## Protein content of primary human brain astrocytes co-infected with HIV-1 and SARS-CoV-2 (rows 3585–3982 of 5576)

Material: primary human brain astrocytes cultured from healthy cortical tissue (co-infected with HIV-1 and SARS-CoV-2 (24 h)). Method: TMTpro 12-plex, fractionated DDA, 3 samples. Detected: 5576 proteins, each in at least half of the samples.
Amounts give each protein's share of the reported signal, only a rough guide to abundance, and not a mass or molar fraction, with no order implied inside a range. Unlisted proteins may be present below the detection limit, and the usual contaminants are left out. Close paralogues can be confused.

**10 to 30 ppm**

• AAK1
• ABCA2
• ABRAXAS2
• ACAD10
• ACY1
• AFAP1L2
• AKR1C3
• AKT1S1
• ALDH16A1
• ALG13
• ANXA8L1
• AP3S1
• ARHGEF1
• ARHGEF17
• ARHGEF7
• ARID4B
• ARL2
• ARL6IP6
• ARMC8
• ASL
• ATG7
• ATL2
• ATP13A2
• ATP4A
• ATP6V0A2
• ATP7A
• BMI1
• BOD1L1
• BOK
• BPTF
• C1GALT1
• CACTIN
• CAMLG
• CASP3
• CBFB
• CBX8
• CCDC12
• CCDC30
• CCDC88A
• CCNY
• CD70
• CDC23
• CDIPT
• CDK2
• CDK5
• CDK9
• CEND1
• CFAP20
• CHD1
• CHMP3
• CIAO1
• CLDND1
• CLEC4F
• CNTLN
• COG1
• COG7
• COG8
• COL15A1
• COMMD3
• CORO1A
• CPPED1
• CREG1
• CRYBG1
• CSK
• CSTF2T
• CTCF
• CTPS2
• CTSL
• CTSO
• CWC22
• CYB561A3
• CYP2U1
• DBR1
• DCAF1
• DCK
• DCN
• DCUN1D3
• DCUN1D5
• DDA1
• DDX20
• DECR2
• DERA
• DIMT1
• DIS3L2
• DKK3
• DMAC2
• DMD
• DNAH2
• DNAJB14
• DNAJB2
• DNAJC17
• DNAJC2
• DOCK6
• DPF2
• DYNLRB1
• EARS2
• EED
• EFHD1
• EIF2B5
• EMC4
• EML3
• ENG
• EPB41L5
• ERCC2
• EXOSC2
• EXTL3
• FAM20B
• FASTKD5
• FHL3
• FIBP
• FMC1
• FSD1
• FUT8
• FYCO1
• FYTTD1
• GABARAPL2
• GCLM
• GDAP2
• GDPD1
• GIPC1
• GIT1
• GLB1L
• GLCE
• GLIPR1
• GMPPA
• GMPPB
• GNL1
• GPAT4
• GRAMD2B
• GSTM2
• GTF2A2
• GTF2H1
• GTF2H4
• GTF3C2
• GXYLT1
• HBS1L
• HDHD3
• HEG1
• HELZ2
• HLA-DQA2
• HLA-DQB1
• HSPA14
• HSPA1L
• HTT
• IMP4
• IMPA1
• INPPL1
• INTS2
• INTS6
• IPO4
• ISOC1
• ITGA4
• ITM2C
• ITPRIP
• KDM2A
• KIAA2013
• KIF13B
• KIF3C
• KIF6
• KLC2
• KPNA4
• KRAS
• KRI1
• LAMTOR5
• LCMT1
• LIN7A
• LMBRD1
• LOXL1
• LRATD2
• LRP10
• LRRC57
• LYN
• MAP2K3
• MARVELD1
• MBD1
• MBOAT2
• MCAT
• MCM3AP
• MCMBP
• MCRIP1
• MCUB
• MEAF6
• MEAK7
• MED23
• MED24
• MEPCE
• MET
• MFSD1
• MGME1
• MICAL1
• MICU2
• MID1
• MLLT1
• MOB4
• MORC2
• MORF4L1
• MPV17
• MRM3
• MRPL12
• MRPL14
• MRPL51
• MRPS10
• MRPS11
• MRPS12
• MT2A
• MTCL1
• MTG1
• MTMR9
• MTPAP
• MTX3
• MYCBP2
• MYO1F
• NCOR1
• NDRG1
• NDRG3
• NDST1
• NDUFAF3
• NEK9
• NFKB1
• NFXL1
• NGLY1
• NIFK
• NLRX1
• NMI
• NMNAT1
• NOC4L
• NOL10
• NOL8
• NOP14
• NOP16
• NPR2
• NT5C2
• NUMB
• OSBPL9
• OXSM
• P2RX4
• PARD3
• PARD6B
• PBDC1
• PBX3
• PCK1
• PCYOX1L
• PDCD1LG2
• PDE12
• PDZD8
• PECR
• PELO
• PFDN1
• PGP
• PGS1
• PHLDA1
• PIGO
• PIK3C3
• PISD
• PITPNB
• PLEKHO2
• PLXDC2
• PMVK
• PNO1
• POLG
• POP1
• POU3F3
• PPAN
• PPFIA1
• PPIL3
• PPM1A
• PRDM2
• PRKACA
• PRPF39
• PRPSAP1
• PRUNE2
• PSME4
• PTP4A2
• PTX3
• PUM1
• PUS1
• QRSL1
• QSOX1
• RAB11A
• RAB12
• RAB2B
• RABAC1
• RABEP1
• RAP1A
• RAVER1
• RELCH
• RETREG2
• RHBDF2
• RNF149
• RNF185
• RNGTT
• ROBO1
• RPLP1
• RPP25L
• RPRD2
• RRP15
• RYR3
• SAMD9
• SAR1B
• SCAMP2
• SCD5
• SCLY
• SDC2
• SDC4
• SEC11C
• SEZ6L2
• SGCB
• SHFL
• SIDT2
• SIPA1
• SLC12A6
• SLC17A5
• SLC20A2
• SLC2A3
• SLC35A1
• SLC38A2
• SLC6A6
• SMAD4
• SMARCD3
• SMIM12
• SNX17
• SPG11
• SRC
• SRFBP1
• STAM2
• STK11IP
• STK38
• STRN4
• STS
• STX17
• SUMO3
• SYF2
• SYNGR1
• TAF6
• TAOK1
• TAPT1
• TBCE
• TERF2
• TFB1M
• TGFB1
• THOC6
• TIGAR
• TIMM13
• TIMM21
• TKFC
• TLR3
• TMEM126A
• TMEM209
• TMEM41A
• TMEM63A
• TMEM68
• TOR1B
• TOX4
• TPST1
• TRAPPC4
• TRIM3
• TRIP4
• TRMT1
• TRPM4
• TRRAP
• TUBA1A
• TUBA8
• TWSG1
• UBE2D2
• UBE2D3
• UBE2G2
• UBE2K
• UBE2O
• UBE2Z
• UBE3C
• UBR1
• UBTD1
• UFC1
• UGCG
• URB1
• USP48
• UTP3
• VAMP3
• VAV2
• VKORC1
• VPS11
• VPS26B
• VPS39
• VTA1
• WAPL
• WASF2
• WBP2
• WDHD1
• WDR33
• WDR74
• XPO7
• ZC3H4
• ZDHHC13
• ZDHHC17
• ZDHHC20
• ZHX2
• ZMIZ2
• ZNF24